== Phospholipid species in human MDA-MB-231 breast cancer cells after 6 h of the GPX4 inhibitor RSL3 ==

MDA-MB-231 triple-negative breast cancer cells were treated with 1 µM RSL3 or DMSO vehicle for 6 h, and PC and PE molecular species were measured by targeted UPLC-MS/MS. RSL3 inhibits glutathione peroxidase 4, the enzyme that detoxifies phospholipid hydroperoxides, and is a standard inducer of ferroptosis.

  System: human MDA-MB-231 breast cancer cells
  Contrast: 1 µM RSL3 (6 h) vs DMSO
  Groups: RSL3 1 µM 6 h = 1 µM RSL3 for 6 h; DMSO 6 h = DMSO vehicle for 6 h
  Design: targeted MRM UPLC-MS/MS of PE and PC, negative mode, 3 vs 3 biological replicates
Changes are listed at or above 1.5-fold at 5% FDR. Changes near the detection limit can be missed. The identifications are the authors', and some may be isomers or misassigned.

Of 47 compounds compared, 2 were higher and none lower in “RSL3 1 µM 6 h” than in “DMSO 6 h”.

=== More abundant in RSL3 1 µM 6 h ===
{"molecule": "PE 16:1_20:4", "fold": "1.6×", "same direction in": "3/3"}
{"molecule": "PE 16:1_22:5", "fold": "1.6×", "same direction in": "3/3"}

Two species pass the test, both PEs pairing palmitoleic acid (16:1) with a polyunsaturated chain (20:4 or 22:5), and both are higher after RSL3. Values are proportions within each phospholipid class, so these are relative shifts in composition, not necessarily changes in absolute amount.